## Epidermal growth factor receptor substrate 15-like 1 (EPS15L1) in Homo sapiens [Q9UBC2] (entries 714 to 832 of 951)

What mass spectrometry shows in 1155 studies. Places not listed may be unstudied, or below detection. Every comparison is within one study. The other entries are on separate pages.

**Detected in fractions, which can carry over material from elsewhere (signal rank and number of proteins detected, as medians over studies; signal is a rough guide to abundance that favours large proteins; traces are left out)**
MDA-MB-231 cells, culture medium — no. 670 of 3000 (1 study)
BEAS-2B cells, nucleus — no. 740 of 3600 (1 study)
fibroblasts, cytosol (Homo sapiens with Murine respirovirus) — no. 960 of 5900 (1 study)
retina, lysis buffer extract — no. 840 of 4400 (1 study)
retina, RIPA buffer extract — no. 870 of 4600 (1 study)
Jurkat cells, extracellular vesicles — no. 900 of 4600 (1 study)
colorectal cancer organoids, culture medium — no. 880 of 3700 (1 study)
HEK293 cells, soluble fraction — no. 1000 of 4200 (1 study)
iPSC-derived astrocytes, culture medium — no. 910 of 3100 (1 study)
HBEC34-KT cells, culture medium — no. 1200 of 5000 (1 study)
cancer-associated fibroblasts, culture medium — no. 1100 of 4100 (1 study)
HEK293T cells, extracellular vesicles — no. 1100 of 4200 (1 study)
angular gyrus, sarkosyl-insoluble fraction — no. 1500 of 7500 (1 study)
colorectal cancer cell lines, culture medium — no. 1100 of 4100 (1 study)
spinal cord, synaptoneurosomes — no. 1300 of 5500 (1 study)
pancreatic cancer cell lines, culture medium — no. 1200 of 4100 (1 study)
Huh7 cells, cytoplasm — no. 1400 of 5700 (1 study)
HEK293 cells, nucleoplasm — no. 1200 of 4000 (1 study)
lung cancer cell lines, culture medium — no. 1200 of 4100 (1 study)
cerebral cortex, microvessels — no. 1500 of 6100 (1 study)
BLaER1 cells, chromatin — no. 1400 of 4800 (1 study)
LS1034 cells, culture medium — no. 1600 of 5700 (1 study)
engineered vascular tissue, ECM-enriched extract (guanidine) — no. 2100 of 7800 (1 study)
glioblastoma cells, mitochondria-associated membranes — no. 2000 of 7500 (1 study)

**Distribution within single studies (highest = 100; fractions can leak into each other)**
MCF7 cells 100, LCC2 cells 65, HCC70 cells 57, HCC1187 cells 54, down to HCC1569 cells 37
Kupffer cells 100, liver sinusoidal endothelial cells 99, hepatic stellate cells 89, hepatocytes 24
KG-1a cells 100, UT-7 cells 96, OCI-AML5 cells 93, KG-1 cells 75, down to HL-60 cells 28
G-361 cells 100, SK-MEL-1 cells 93, A375 cells 69, SH-4 cells 57, down to SK-MEL-3 cells 40
MOLT-16 cells 100, KARPAS-45 cells 93, RPMI-8402 cells 86, MOLT-17 cells 74, down to NALM-16 cells 28
SNU-387 cells 100, PH5CH hepatocytes 72, SNU-182 cells 57, Hep3B cells 57, down to PLC/PRF/5 cells 37
MCF7 cells 100, NCI-H2030 cells 49, A431 cells 47, NCI-H1975 cells 47, down to BLM cells 34
PANC-1 cells 100, SW1990 cells 99, Panc 10.05 cells 90, MIA PaCa-2 cells 89, down to AsPC-1 cells 33
SNU-387 cells 100, PH5CM-LTb1 cells 91, PH5CH-LTm cells 89, PH5CH cells 72, down to PLC/PRF/5 cells 37
OVSAHO cells 100, JHOC-5 cells 86, KURAMOCHI cells 83, SK-OV-3 cells 82, down to NIH:OVCAR-3 cells 38
MOLM-16 cells 100, NOMO-1 cells 41, K562 cells 36
fractions of HEK293T cells: whole 100, microsomes 65, REEP5-positive ER membrane vesicles 42

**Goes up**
PeS-9 (4 µM, 48 h) vs DMSO vehicle — human 22Rv1 prostate cancer cells — quantified only in PeS-9 48 h (n=3)
COVID-19 patients vs healthy controls — high-abundance-protein-depleted serum from adult humans — 1.3-fold (n=7)
SARS-CoV-2 infection (24 h) vs mock — human Calu-3 cells — 1.4-fold (n=3)
hESC-macrophage engraftment vs no macrophages, day 3 — engineered cardiac microtissues from human embryonic stem cell-derived cardiomyocytes and fibroblasts — 1.6-fold (n=7)
day 43 vs day 0 of differentiation — human cerebral organoids derived from stem cells — 1.6-fold (n=4)
day 70 vs day 0 of differentiation — human cerebral organoids derived from stem cells — 2-fold (n=4)
day 120 vs day 0 of differentiation — human cerebral organoids derived from stem cells — 1.9-fold (n=4)
cortical organoids (IDMA medium) vs undifferentiated iPSCs — 10-week cortical organoids differentiated from human induced pluripotent stem cells vs human induced pluripotent stem cells (UCLiOO017-A-1 line) — 1.7-fold (n=3)
CSC-enriched spheroids in serum-free 3D culture vs adherent parental cells in serum-containing medium — human HCT116 colorectal cancer cells — 1.8-fold (n=3)
TSPAN3 overexpression vs CD63 overexpression — extracellular vesicles from human HEK-293T cells — 3.1-fold (n=3)
Ngn2-induced neurons (18 days) vs hiPSCs — human hiPSC-derived Ngn2-induced neurons vs human hiPSCs — 2.3-fold (n=2)
day 4 vs day 0 of neuronal differentiation — H9 human embryonic stem cells differentiating into induced neurons by NGN2 induction — 1.4-fold (n=2)
day 6 vs day 0 of neuronal differentiation — H9 human embryonic stem cells differentiating into induced neurons by NGN2 induction — 1.6-fold (n=2)
day 8 vs day 0 of neuronal differentiation — H9 human embryonic stem cells differentiating into induced neurons by NGN2 induction — 1.8-fold (n=2)
day 10 vs day 0 of neuronal differentiation — H9 human embryonic stem cells differentiating into induced neurons by NGN2 induction — 1.8-fold (n=2)
day 12 vs day 0 of neuronal differentiation — H9 human embryonic stem cells differentiating into induced neurons by NGN2 induction — 1.9-fold (n=2)
9 days of differentiation vs undifferentiated iPSCs — human iPSC-derived NGN2-induced glial-free excitatory neurons (igNeurons) differentiated from iPSCs — 1.9-fold (n=3)
day 40 neurons vs undifferentiated iPSCs — human iPSC-derived NGN2-induced glial-free excitatory neurons (igNeurons) differentiated from iPSCs — 2.9-fold (n=3)
day 3 vs day 0 of doxycycline-induced NGN3 differentiation — human NGN3-inducible iPSC-derived neurons (NGN3m line) differentiated in culture — 1.5-fold (n=3)
hepatocellular carcinoma tumor vs adjacent non-tumor tissue — liver tissue from patients with hepatocellular carcinoma — 2.3-fold (n=124)
severe alcohol-related hepatitis vs healthy liver — RIPA-soluble protein fraction of human liver tissue — 2.1-fold (n=11)
day 15 of differentiation vs day 0, wild type — human LUHMES cells differentiated towards neurons in culture — 1.7-fold (n=3)
palbociclib (7 days) vs DMSO, serum-free medium for the last 24 h — human MDA-MB-231 breast cancer cells — 1.4-fold (n=3)
MDA-MB-231 triple-negative breast cancer cells vs non-tumorigenic MCF-10A cells — human MDA-MB-231 breast cancer cells vs human MCF-10A breast epithelial cells — 2.2-fold (n=9)
neural progenitor cells vs pluripotent stem cells — neural progenitor cells differentiated from human induced pluripotent stem cells vs human induced pluripotent stem cells — 1.9-fold (n=6)
day 8 vs day 0 of neuronal induction, 2D culture — human ReNcell neural stem cells differentiated into neurons — 1.3-fold (n=2)
palbociclib alone (enlarged) vs palbociclib plus Torin1 for 6 days — human RPE1 cells arrested in G1 with palbociclib — 1.4-fold (n=3)
FLCN knockout vs FLCN wild-type — human RPTEC/TERT1 renal proximal tubular epithelial cells — 2.2-fold (n=3)
differentiated vs undifferentiated, wild type — human SH-SY5Y neuroblastoma cells — 1.6-fold (n=3)
MZ1-resistant vs parental — human SUM159 breast cancer cells — 1.7-fold (n=4)
aging vs control — human WI-38 fibroblast cells — 1.5-fold

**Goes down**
actinomycin D + nutlin-3a vs untreated — human A549 lung carcinoma cells (lysate) — 1.6-fold (n=3)
EBV infection (4 days) vs uninfected — primary B cells isolated from human peripheral blood and cultured — 1.4-fold (n=3)
MG132 vs DMSO in cysteine-free medium — human HEK293T cells — 1.7-fold (n=4)
day 11 vs day 7 of culture — human hematopoietic stem cells cultured ex vivo — 2.4-fold (n=4)
iPSC 201B7 vs parental dermal fibroblasts — human induced pluripotent stem cells 201B7 vs human dermal fibroblasts HDF1388 in culture — 1.7-fold (n=3)
day 7 of differentiation vs day 0 iPSCs — human Ff-I01 iPSCs differentiated into hepatocyte-like cells in 2D culture — 1.5-fold (n=3)
PMA vs untreated, in SNORD91A-inactivated cells — human K562 cells with SNORD91A gene inactivated — 1.6-fold (n=4)
ATP6V1E1 knockdown vs non-targeting control — lysosomes isolated by Lyso-IP from human K562 CRISPRi cells (total lysosomal extract) — 1.6-fold (n=3)
imatinib-resistant ImR vs parental K562, both drug-free — human K562 chronic myeloid leukemia cells and their imatinib-resistant derivative ImR — 1.5-fold (n=4)
differentiation day 3 (72 h) vs proliferating myoblasts (day -1) — immortalized human KM155C25 skeletal muscle satellite cells — 1.3-fold (n=3)
differentiation day 4 (96 h) vs proliferating myoblasts (day -1) — immortalized human KM155C25 skeletal muscle satellite cells — 1.3-fold (n=3)
hepatocellular carcinoma vs intrahepatic cholangiocarcinoma on normal liver — fresh-frozen tumour tissue from patients with liver or bile duct cancers — 4-fold (n=6)
tamoxifen-resistant (TAMR) vs parental, both serum-starved and unstimulated — human MCF7 breast cancer cells — 1.6-fold (n=3)
tamoxifen-resistant (TAMR) cells with 4-hydroxytamoxifen vs parental cells in normal medium — human MCF7 breast cancer cells — 1.9-fold (n=3)
100 nM crenolanib vs DMSO control — extracellular vesicles secreted by human MOLM-14 acute myeloid leukemia cells — 1.5-fold (n=3)
10 nM crenolanib plus 50 nM HPI-1 vs DMSO control — extracellular vesicles secreted by human MOLM-14 acute myeloid leukemia cells — 1.4-fold (n=3)
10 µM TBBPA vs DMSO (8 days) — in vitro differentiated human SGBS adipocytes — 2.1-fold (n=4)
20 nm ammonium gold nanoparticles (15 µg/mL, 24 h) vs untreated — undifferentiated human THP-1 monocytic cells — 1.5-fold (n=3)
H2O2 (20 min) vs untreated — chromatin fraction of human U2OS cells — 2.1-fold (n=4)
H2O2 (60 min) vs untreated — chromatin fraction of human U2OS cells — 1.6-fold (n=4)
reconditioning with whole blood vs decellularized — tissue-engineered human veins — 1.5-fold (n=15)

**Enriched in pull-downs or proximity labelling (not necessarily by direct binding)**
CAR-BirA BioID vs control construct — streptavidin pull-downs from human 16HBE bronchial epithelial cells — quantified only in CAR-BirA (n=4)
epsin 1-TurboID vs GFP-TurboID, both uninfected — streptavidin pull-downs of biotinylated proteins from human A549 cells expressing epsin 1-v5-TurboID vs streptavidin pull-downs of biotinylated proteins from human A549 cells expressing GFP-v5-TurboID — 96-fold (n=3)
epsin 1-TurboID vs GFP-TurboID, both infected with influenza A virus — streptavidin pull-downs of biotinylated proteins from human A549 cells expressing epsin 1-v5-TurboID vs streptavidin pull-downs of biotinylated proteins from human A549 cells expressing GFP-v5-TurboID — 95-fold (n=3)
TurboID-KCNK3 pull-down vs YFP or empty-vector control — streptavidin pull-downs of biotinylated proteins from human cells expressing TurboID constructs — 25-fold (n=4)
APEX-KCNK3 pull-down vs YFP or empty-vector control — streptavidin pull-downs of biotinylated proteins from human cells expressing APEX constructs — quantified only in APEX-KCNK3 (n=3)
biotin labeling vs no biotin, both after bafilomycin A1 pretreatment — streptavidin pull-downs from human cells expressing miniTurbo-OPTN-GFP — 16-fold (n=4)
PLK1-3HA pull-down vs control pull-down — anti-HA pull-downs from human cultured cells arrested in mitosis with nocodazole and treated with BI-2536 — 5.8-fold (n=6)
AXL-BirA* with doxycycline and biotin vs biotin only — NeutrAvidin pull-downs from human H1299 cells carrying doxycycline-inducible AXL-BirA*-FLAG — quantified only in AXL BioID (n=3)
AXL-BirA* with doxycycline and biotin vs doxycycline only — NeutrAvidin pull-downs from human H1299 cells carrying doxycycline-inducible AXL-BirA*-FLAG — quantified only in AXL BioID (n=3)
TurboID-PARP7 pull-down vs parental cells without TurboID — streptavidin pull-downs of biotinylated proteins from human HAP1 cells — quantified only in TurboID-PARP7 (n=3)
AXL-BirA-HA pull-down vs BirA-HA alone, both not stimulated — BioID streptavidin pull-downs from human HEK293 cells — quantified only in AXL bait (n=3)
AXL-BirA-HA pull-down vs BirA-HA alone, both stimulated with GAS6 — BioID streptavidin pull-downs from human HEK293 cells — 32-fold (n=3)
RNPS1 C-terminal deletion-TurboID vs NLS-TurboID control — streptavidin pull-downs of biotinylated proteins from human HEK293 Flp-In T-REx cells expressing FLAG-TurboID constructs — quantified only in RNPS1 DelC (n=4)
RNPS1 RRM-TurboID vs NLS-TurboID control — streptavidin pull-downs of biotinylated proteins from human HEK293 Flp-In T-REx cells expressing FLAG-TurboID constructs — quantified only in RNPS1 RRM (n=4)
TurboID-CFTR WT pull-down vs non-transfected cells — streptavidin pull-downs of biotinylated proteins from human HEK293 cells — 38-fold (n=4)
HDAC1-BirA* pull-down vs BirA*-NLS — streptavidin pull-downs from human HEK293T cells transiently expressing BirA* fusion proteins — 2.9-fold (n=3)
ubiquitin pull-down vs empty beads — Strep-Tactin pull-downs from human HEK293T cell lysate — 4.4-fold (n=3)
APEX2-SEC13 vs APEX2 alone, in parental cells — human 293T cells expressing APEX2 alone or APEX2-tagged ER exit site components — quantified only in PAR SEC13 (n=4)
APEX2-SEC23B vs APEX2 alone, in parental cells — human 293T cells expressing APEX2 alone or APEX2-tagged ER exit site components — quantified only in PAR SEC23B (n=4)
APEX2-SEC12 vs APEX2 alone, in TECPR2 mutant cells — human 293T cells expressing APEX2 alone or APEX2-tagged ER exit site components — quantified only in MUT SEC12 (n=4)
APEX2-SEC13 vs APEX2 alone, in TECPR2 mutant cells — human 293T cells expressing APEX2 alone or APEX2-tagged ER exit site components — quantified only in MUT SEC13 (n=4); this study has 5 more such comparisons
miniTurbo-CSNK1G1 (30 min biotin) vs miniTurbo-V5 alone (60 min biotin) — streptavidin pull-downs from human HEK293T cells — 55-fold (n=3)
miniTurbo-CSNK1G2 (30 min biotin) vs miniTurbo-V5 alone (60 min biotin) — streptavidin pull-downs from human HEK293T cells — 13-fold (n=3)
miniTurbo-CSNK1G3 (30 min biotin) vs miniTurbo-V5 alone (60 min biotin) — streptavidin pull-downs from human HEK293T cells — 30-fold (n=3)
PSMA4-BirA* pull-down vs BirA* alone — streptavidin pull-downs from human HEK293T (Flp-In T-REx 293) cells with tetracycline-induced expression of the biotin ligase BirA*, grown with biotin — 2.5-fold (n=4)
PSMC2-BirA* pull-down vs BirA* alone — streptavidin pull-downs from human HEK293T (Flp-In T-REx 293) cells with tetracycline-induced expression of the biotin ligase BirA*, grown with biotin — 3.8-fold (n=4)
APEX2-HspB2 with equimolar HspB3 vs APEX2-NLS control — streptavidin pull-downs of biotinylated proteins from human HEK293T cells — 3.8-fold (n=2)
BioID2-LRRK2 pull-down vs BioID2 tag alone — BioID2 streptavidin pull-downs from human HEK293T cells — 3.2-fold (n=9)
APEX-p62 pull-down vs APEX alone — APEX proximity-labelling pull-downs from human HEK293T cells — 2.4-fold (n=5)
split TurboID tau repeat domain proximity labeling vs mock transfection — streptavidin pull-downs of biotinylated proteins from human HEK293T cells — quantified only in split TurboID TauRD (n=6)
N3pSof probe (200 µM) vs DMSO — probe-labelled protein enrichments from human HEK293T cells — 2.4-fold (n=4)